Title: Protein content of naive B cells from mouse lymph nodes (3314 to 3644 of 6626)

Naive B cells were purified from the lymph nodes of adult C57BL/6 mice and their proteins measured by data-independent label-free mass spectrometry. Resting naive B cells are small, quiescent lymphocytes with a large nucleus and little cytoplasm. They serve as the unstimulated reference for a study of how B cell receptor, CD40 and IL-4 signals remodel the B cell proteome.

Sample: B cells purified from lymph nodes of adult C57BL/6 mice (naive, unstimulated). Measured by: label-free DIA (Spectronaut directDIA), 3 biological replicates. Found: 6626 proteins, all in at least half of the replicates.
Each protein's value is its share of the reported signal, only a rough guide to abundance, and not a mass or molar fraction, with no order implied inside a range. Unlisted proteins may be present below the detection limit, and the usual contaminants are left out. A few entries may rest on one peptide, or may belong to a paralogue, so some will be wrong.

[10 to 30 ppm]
Abhd14b
Abr
Acsf3
Acss2
Aftph
Akap10
Akap9
Aldh1b1
Anapc7
Ap1s1
Arb2a
Arhgap18
Arih2
Ascc3
Atg2a
Atp5if1
Atp6ap2
Auh
Avl9
Bak1
Bcs1l
Bltp3b
Bmp2k
Borcs5
Brat1
Brd9
Brpf1
Cand2
Cant1
Cbr4
Ccdc127
Ccdc25
Ccdc88c
Cd82
Cd84
Cdk12
Cdk5rap2
Cdk7
Cenpf
Chmp5
Ciao1
Ciao3
Ciapin1
Cisd3
Ciz1
Clcc1
Clptm1
Clptm1l
Clpx
Cluh
Cog4
Cog5
Commd10
Commd3
Commd5
Comt
Coq8a
Cript
Csnk1g3
Ctsb
Ctu2
Cyb561a3
Cytip
Dad1
Dars2
Dck
Ddx3y
Derl1
Dhrs7
Dhrs7b
Dhx35
Dis3l
Dlgap4
Dnaaf10
Dnajb6
Dnajc10
Dnajc17
Eci2
Ehmt2
Emc2
Ep300
Erlin1
Etnk1
Exoc3
Exog
Ezh1
F2
Faah
Fabp5
Fam162a
Fam98c
Far1
Fcgrt
Fcho1
Fcmr
Fcrl1
Fgr
Frmd8
Fyttd1
Gabarapl2
Gabpb1
Gbp4
Gcc1
Gfer
Gga3
Ggps1
Gk
Glmn
Gm12250
Golph3
Gopc
Gphn
Gtf3c2
Hagh
Hddc2
Heatr5a
Heatr6
Hook3
Hypk
Iba57
Ifit2
Ipo11
Irf9
Jak3
Jmjd1c
Kcmf1
Kif13b
Kmt2d
Kri1
L2hgdh
Larp4b
Lax1
Lck
Lemd2
Limk2
Lsg1
Mak16
Mbd1
Meaf6
Med17
Mettl14
Mff
Mif4gd
Mki67
Mmut
Mov10
Mphosph6
Mroh1
Mrpl19
Mrpl21
Mrpl23
Mrpl38
Mrpl44
Mrps16
Mrps7
Msh3
Msi2
Mtch1
Mtif2
Mtmr2
Myd88
Myo1f
Naa35
Naa40
Naga
Ncdn
Ndrg3
Nedd4l
Nfya
Ngdn
Nktr
Nmd3
Noc4l
Nol12
Nol8
Nsdhl
Ntan1
Ntpcr
Osbpl7
Otud7b
Oxr1
P01638 – Ig kappa chain V-V region L6
Pan2
Pan3
Pank2
Pcm1
Pdxdc1
Pef1
Pgm2l1
Phf23
Pi4kb
Pias1
Pigk
Poc5
Poldip2
Pole3
Poll
Polr1b
Polr1c
Polr2i
Polr3a
Polr3b
Polr3c
Postn
Ppan
Ppil3
Ppm1f
Ppp1r9b
Ppp2r5e
Prcp
Prdx4
Prmt3
Psme3ip1
Psmf1
Psmg2
Ptges2
Ptgr1
Ptms
Q80X32 – UPF0461 protein C5orf24 homolog
Q8C5K5 – Uncharacterized protein CXorf38 homolog
Q8R3Y5 – Uncharacterized protein C19orf47 homolog
Rab22a
Rabep1
Rabggta
Rabif
Ramac
Rasa1
Rbm7
Relb
Renbp
Reps1
Rexo2
Rfk
Rheb
Riox1
Ripk2
Rmc1
Rnaseh1
Rnaseh2a
Rnaseh2b
Rp2
Rpap1
Rplp1
Rps6ka1
Rrp7a
Sbno2
Sel1l
Selenoo
Setdb1
Setdb2
Sfswap
Sfxn2
Shoc2
Sike1
Sin3b
Slc1a5
Slc25a24
Slc9a7
Smg8
Snrnp27
Snx29
Sp2
Sp4
Spg7
Spice1
Sptlc1
Ssh2
Ssr3
Stx12
Stx4
Stx5
Suv39h1
Syap1
Synj1
Szrd1
Taf6l
Tamm41
Tbck
Tbl2
Tbp
Tcp11l2
Tdrd7
Tec
Tecpr1
Thap11
Timm10
Tle1
Tmem11
Tmem209
Tmem214
Tmppe
Tmx2
Tmx4
Tnpo2
Tollip
Tor1a
Tox4
Tpm2
Trappc2l
Trim24
Trim59
Trim65
Trip11
Tsc2
Tspan13
Ttc1
Ttc5
Txlna
Ubac2
Ube2h
Ubl4a
Ubp1
Ubxn4
Ufsp2
Usp10
Utp11
Vamp3
Vps8
Washc3
Wdr4
Wipi2
Yars2
Ythdc2
Ythdf2
Zbtb7a
Zbtb8os
Zc3h7b
Zfp62
Zhx2
Znf865
Zw10